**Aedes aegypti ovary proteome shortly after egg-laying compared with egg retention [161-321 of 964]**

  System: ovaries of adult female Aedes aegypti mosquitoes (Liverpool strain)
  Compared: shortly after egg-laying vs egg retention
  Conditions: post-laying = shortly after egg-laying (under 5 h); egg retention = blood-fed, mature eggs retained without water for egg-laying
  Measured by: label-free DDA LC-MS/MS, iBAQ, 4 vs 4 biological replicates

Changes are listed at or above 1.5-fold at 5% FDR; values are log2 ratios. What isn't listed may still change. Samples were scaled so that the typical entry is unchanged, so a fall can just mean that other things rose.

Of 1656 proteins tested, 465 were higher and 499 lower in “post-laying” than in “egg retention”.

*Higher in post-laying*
  XP_001660794.2 (uncharacterized protein LOC5573177): +3.9, 4/4 agree
  XP_001654200.1 (probable actin-related protein 2/3 complex subunit 2): +3.9, 4/4 agree
  XP_021705133.1 (basement membrane-specific heparan sulfate proteoglycan core protein isoform X4): +3.9, 4/4 agree
  XP_021703893.1 (maestro heat-like repeat-containing protein family member 1): +3.9, 4/4 agree
  XP_001655070.1 (paramyosin, long form isoform X1): +3.9, 4/4 agree
  XP_001663005.2 (periodic tryptophan protein 1 homolog): +3.9, 4/4 agree
  XP_021695159.1 (AMP deaminase 2 isoform X4): +3.8, 4/4 agree
  XP_021693701.1 (RNA-binding protein cabeza-like isoform X5): +3.8, 4/4 agree
  XP_021706540.1 (uncharacterized protein LOC110678229): +3.8, 4/4 agree
  XP_001650004.2 (probable ATP-dependent RNA helicase DDX20 isoform X1): +3.8, 4/4 agree
  XP_021697981.1 (la-related protein CG11505 isoform X1): +3.8, 4/4 agree
  XP_021701226.1 (uncharacterized protein LOC5575681): +3.7, 4/4 agree
  XP_021706532.1 (late histone H2B.L4-like): +3.7, 4/4 agree
  XP_001648832.1 (dihydrolipoyllysine-residue acetyltransferase component of pyruvate dehydrogenase complex, mitochondrial isoform X1): +3.7, 4/4 agree
  XP_001660551.2 (MICOS complex subunit Mic60 isoform X2): +3.7, 4/4 agree
  XP_021699088.1 (nuclear valosin-containing protein-like): +3.7, 4/4 agree
  XP_011493524.1 (RNA-binding protein Rsf1): +3.7, 4/4 agree
  XP_001658356.1 (H/ACA ribonucleoprotein complex subunit 3): +3.7, 4/4 agree
  XP_021701967.1 (ankyrin-3 isoform X5): +3.7, 4/4 agree
  XP_021694101.1 (uncharacterized protein CG45076 isoform X6): +3.6, 4/4 agree
  XP_011493522.1 (nucleolar protein 56): +3.6, 4/4 agree
  XP_001648073.2 (brain acid soluble protein 1 isoform X2): +3.6, 4/4 agree
  XP_021712996.1 (heterogeneous nuclear ribonucleoprotein 87F): +3.6, 4/4 agree
  XP_021707995.1 (uncharacterized protein LOC5565266): +3.6, 4/4 agree
  XP_021693222.1 (prostatic acid phosphatase): +3.6, 4/4 agree
  XP_001653077.1 (RNA-binding protein 1 isoform X2): +3.6, 4/4 agree
  XP_001663011.1 (upstream activation factor subunit spp27): +3.6, 4/4 agree
  XP_021698681.1 (titin isoform X1): +3.6, 4/4 agree
  XP_001664008.2 (splicing factor 3A subunit 1): +3.5, 4/4 agree
  XP_021697944.1 (cytochrome c oxidase subunit 6B1): +3.5, 4/4 agree
  XP_001663600.1 (catalase isoform X1): +3.5, 4/4 agree
  XP_021702393.1 (NADP-dependent malic enzyme isoform X2): +3.5, 4/4 agree
  XP_001660081.1 (coactosin-like protein): +3.5, 4/4 agree
  XP_021707232.1 (actin-related protein 2/3 complex subunit 4): +3.5, 4/4 agree
  XP_001656607.2 (deoxyribose-phosphate aldolase): +3.5, 4/4 agree
  XP_011493383.1 (translocon-associated protein subunit gamma): +3.5, 3/3 agree
  XP_001658869.1 (plasminogen activator inhibitor 1 RNA-binding protein): +3.5, 4/4 agree
  XP_021704857.1 (signal recognition particle subunit SRP72): +3.5, 4/4 agree
  XP_011493439.1 (spidroin-2 isoform X1): +3.4, 4/4 agree
  XP_021696370.1 (AP-2 complex subunit mu): +3.4, 4/4 agree
  XP_001650360.2 (palmitoyl-protein thioesterase 1): +3.4, 4/4 agree
  XP_001651200.1 (THO complex subunit 4-A): +3.4, 4/4 agree
  XP_021696660.1 (uncharacterized peptidase C1-like protein F26E4.3): +3.4, 4/4 agree
  XP_001649392.1 (coatomer subunit beta): +3.4, 4/4 agree
  XP_001656912.2 (H/ACA ribonucleoprotein complex subunit 4): +3.4, 4/4 agree
  XP_021706703.1 (nucleolar protein 58 isoform X1): +3.4, 4/4 agree
  XP_001649793.1 (DNA-directed RNA polymerases I, II, and III subunit RPABC3): +3.3, 4/4 agree
  XP_021693459.1 (probable ATP-dependent RNA helicase DDX43): +3.3, 4/4 agree
  XP_021697872.1 (F-actin-capping protein subunit alpha): +3.3, 4/4 agree
  XP_001649530.1 (actin-87E): +3.3, 4/4 agree
  XP_021701099.1 (myosin heavy chain, muscle): +3.3, 4/4 agree
  XP_001662429.2 (proteasome-associated protein ECM29 homolog): +3.3, 4/4 agree
  XP_021703179.1 (tropomodulin-1 isoform X10): +3.3, 4/4 agree
  XP_001659192.2 (myosin heavy chain, non-muscle): +3.3, 4/4 agree
  XP_021700838.1 (nuclear pore complex protein Nup155): +3.3, 4/4 agree
  XP_021698409.1 (tripeptidyl-peptidase 2): +3.2, 4/4 agree
  XP_001663499.2 (protein lethal(2)essential for life): +3.2, 4/4 agree
  XP_021711561.1 (serine-arginine protein 55-like): +3.2, 4/4 agree
  XP_011493706.2 (nucleolar and coiled-body phosphoprotein 1 isoform X2): +3.2, 4/4 agree
  XP_001648863.2 (xanthine dehydrogenase): +3.2, 4/4 agree
  XP_001664204.1 (tRNA (cytosine(34)-C(5))-methyltransferase): +3.2, 4/4 agree
  XP_001662844.1 (adenylate kinase): +3.2, 4/4 agree
  XP_001657203.2 (sorting nexin-32 isoform X2): +3.2, 4/4 agree
  XP_001664044.1 (cleavage stimulation factor subunit 2 tau variant): +3.2, 4/4 agree
  XP_001657110.2 (titin homolog isoform X2): +3.2, 4/4 agree
  XP_001656452.2 (probable isocitrate dehydrogenase): +3.1, 4/4 agree
  XP_001656091.1 (cytochrome c oxidase subunit NDUFA4): +3.1, 4/4 agree
  XP_001654186.1 (glutamine synthetase 1, mitochondrial): +3.1, 4/4 agree
  XP_001655739.1 (probable citrate synthase 2, mitochondrial): +3.1, 4/4 agree
  XP_021693735.1 (guanosine-3,5-bis(diphosphate) 3-pyrophosphohydrolase MESH1 isoform X3): +3.1, 4/4 agree
  XP_001663070.2 (pseudouridylate synthase 7 homolog): +3.1, 4/4 agree
  XP_021701092.1 (ATP-citrate synthase isoform X3): +3.0, 4/4 agree
  XP_021704065.1 (AP-2 complex subunit alpha): +3.0, 4/4 agree
  XP_021705127.1 (pre-mRNA-splicing factor 38B isoform X1): +3.0, 4/4 agree
  XP_001653165.1 (probable small nuclear ribonucleoprotein Sm D1): +3.0, 4/4 agree
  XP_021712563.1 (protein hu-li tai shao-like isoform X2): +3.0, 4/4 agree
  XP_001663404.1 (coatomer subunit delta): +3.0, 4/4 agree
  XP_021698121.1 (calcium-transporting ATPase sarcoplasmic/endoplasmic reticulum type isoform X2): +3.0, 4/4 agree
  XP_021694010.1 (sorting nexin-12): +3.0, 4/4 agree
  XP_021697628.1 (SEC14-like protein 2): +3.0, 4/4 agree
  XP_001660162.2 (probable phosphomannomutase): +3.0, 4/4 agree

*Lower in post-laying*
  XP_021702542.1 (protein bicaudal C): -4.2, 4/4 agree
  XP_021709152.1 (chorion peroxidase): -4.2, 4/4 agree
  XP_001656658.2 (melanization protease 1): -4.1, 4/4 agree
  XP_011493693.1 (vitelline membrane protein 15a-2): -4.1, 2/2 agree
  XP_001659391.1 (secernin-1): -4.1, 3/3 agree
  XP_001648854.1 (ATPase inhibitor, mitochondrial): -4.1, 4/4 agree
  XP_021706778.1 (glutactin isoform X2): -4.1, 2/2 agree
  XP_021711928.1 (ribonucleoside-diphosphate reductase large subunit-like): -4.0, 4/4 agree
  XP_001649724.2 (enoyl-CoA delta isomerase 1, mitochondrial): -4.0, 3/3 agree
  XP_021695701.1 (glycogenin-1 isoform X25): -4.0, 4/4 agree
  XP_021710638.1 (transcription termination factor 2 isoform X1): -4.0, 3/3 agree
  XP_001658183.2 (mRNA-decapping enzyme 1A): -4.0, 3/3 agree
  XP_021705712.1 (hsp90 co-chaperone Cdc37): -4.0, 4/4 agree
  XP_021695290.1 (vacuolar protein sorting-associated protein 41 homolog): -4.0, 4/4 agree
  XP_021711105.1 (nuclear pore complex protein DDB_G0274915 isoform X2): -4.0, 4/4 agree
  XP_021696504.1 (replication factor C subunit 2): -3.9, 2/2 agree
  XP_021712744.1 (protein O-GlcNAcase): -3.9, 3/3 agree
  XP_021699637.1 (dnaJ homolog subfamily C member 13): -3.9, 4/4 agree
  XP_021695850.1 (glycerol-3-phosphate dehydrogenase): -3.9, 4/4 agree
  XP_011493351.1 (glutathione S-transferase 1 isoform X3): -3.9, 4/4 agree
  XP_001661739.1 (uncharacterized protein LOC5574939): -3.9, 4/4 agree
  XP_001648164.1 (ADP-ribosylation factor-like protein 1): -3.8, 4/4 agree
  XP_021695990.1 (RNA polymerase II degradation factor 1 isoform X2): -3.8, 4/4 agree
  XP_001650265.1 (glycogen phosphorylase): -3.8, 4/4 agree
  XP_001650271.2 (39S ribosomal protein L4, mitochondrial): -3.7, 3/3 agree
  XP_001657433.2 (gelsolin): -3.7, 4/4 agree
  XP_001660945.11 (1,4-alpha-glucan-branching enzyme): -3.7, 4/4 agree
  XP_001662183.2 (leukocyte elastase inhibitor): -3.7, 4/4 agree
  XP_001658351.2 (protein FAM136A): -3.7, 3/3 agree
  XP_001659906.2 (venom serine carboxypeptidase): -3.6, 4/4 agree
  XP_021710814.1 (protein NASP homolog): -3.6, 4/4 agree
  XP_021694530.1 (serine protease snake-like isoform X1): -3.6, 3/3 agree
  XP_021697901.1 (O-acetyl-ADP-ribose deacetylase 1 isoform X2): -3.6, 4/4 agree
  XP_001660145.2 (GTP-binding protein 1): -3.6, 3/3 agree
  XP_001653754.2 (uncharacterized protein LOC5571667 isoform X2): -3.6, 4/4 agree
  XP_001648771.2 (uncharacterized protein LOC5564426): -3.5, 4/4 agree
  XP_001656852.2 (27 kDa hemolymph protein): -3.5, 3/3 agree
  XP_001658550.2 (putative vitellogenin receptor): -3.5, 4/4 agree
  XP_001662723.2 (titin homolog): -3.5, 4/4 agree
  XP_001657525.1 (tubulin-specific chaperone A isoform X2): -3.5, 3/3 agree
  XP_021705427.1 (DNA cross-link repair 1A protein isoform X2): -3.5, 4/4 agree
  XP_021703519.1 (very long-chain-fatty-acid--CoA ligase bubblegum): -3.4, 4/4 agree
  XP_021693060.1 (uncharacterized protein LOC5563615 isoform X2): -3.4, 4/4 agree
  XP_001658905.1 (turripeptide Pal9.2): -3.4, 4/4 agree
  XP_001647870.2 (serine protease easter): -3.4, 2/2 agree
  XP_001660932.2 (regulator of nonsense transcripts 2): -3.4, 4/4 agree
  XP_001652257.1 (dihydropteridine reductase isoform X2): -3.4, 4/4 agree
  XP_021698826.1 (cold shock domain-containing protein CG9705): -3.4, 4/4 agree
  XP_001662205.1 (pyridoxine-5-phosphate oxidase): -3.4, 2/2 agree
  XP_001662538.1 (uncharacterized protein LOC5576199): -3.3, 4/4 agree
  XP_001662452.2 (ATP synthase-coupling factor 6, mitochondrial): -3.3, 4/4 agree
  XP_001659588.2 (probable cation-transporting ATPase 13A3): -3.3, 4/4 agree
  XP_021705150.1 (extracellular serine/threonine protein CG31145-like): -3.3, 4/4 agree
  XP_021696724.1 (titin): -3.3, 4/4 agree
  XP_021706016.1 (calpain-A isoform X2): -3.2, 4/4 agree
  XP_001654080.1 (probable histone-binding protein Caf1): -3.2, 4/4 agree
  XP_021696527.1 (coiled-coil-helix-coiled-coil-helix domain-containing protein 7): -3.2, 2/2 agree
  XP_001648704.1 (glycogen [starch] synthase): -3.2, 3/3 agree
  XP_001653716.2 (uncharacterized protein LOC5571600): -3.1, 4/4 agree
  XP_001649746.1 (leucine carboxyl methyltransferase 1): -3.1, 4/4 agree
  XP_021708112.1 (hornerin): -3.1, 4/4 agree
  XP_021713154.1 (uncharacterized protein LOC5568719): -3.1, 4/4 agree
  XP_001651445.1 (general odorant-binding protein 99a): -3.1, 4/4 agree
  XP_001655586.1 (triosephosphate isomerase): -3.1, 4/4 agree
  XP_021701696.1 (protein CDV3 homolog): -3.1, 4/4 agree
  XP_001647865.1 (serine protease easter): -3.1, 4/4 agree
  XP_021710338.1 (uncharacterized protein CG7065 isoform X2): -3.0, 3/3 agree
  XP_001657881.1 (10 kDa heat shock protein, mitochondrial): -3.0, 4/4 agree
  XP_001650246.1: -3.0, 4/4 agree
  XP_001656042.2 (tether containing UBX domain for GLUT4): -3.0, 4/4 agree
  XP_021710012.1 (ataxin-2 homolog isoform X5): -3.0, 3/3 agree
  XP_001660837.1 (mitochondrial import inner membrane translocase subunit Tim10): -3.0, 4/4 agree
  XP_001658619.1 (malignant T-cell-amplified sequence 1 homolog): -3.0, 4/4 agree
  XP_001660748.2 (chitinase-like protein Idgf4): -3.0, 4/4 agree
  XP_001656430.1 (cytosol aminopeptidase isoform X2): -3.0, 4/4 agree
  XP_001653480.2 (uncharacterized protein C05D11.1): -2.9, 4/4 agree
  XP_001647837.2 (serine protease Hayan isoform X2): -2.9, 4/4 agree
  XP_021712305.1 (catenin alpha isoform X5): -2.9, 4/4 agree
  XP_001663442.1 (peptidyl-prolyl cis-trans isomerase 5): -2.9, 4/4 agree
  XP_011493100.1 (serine/threonine-protein kinase polo isoform X2): -2.9, 3/3 agree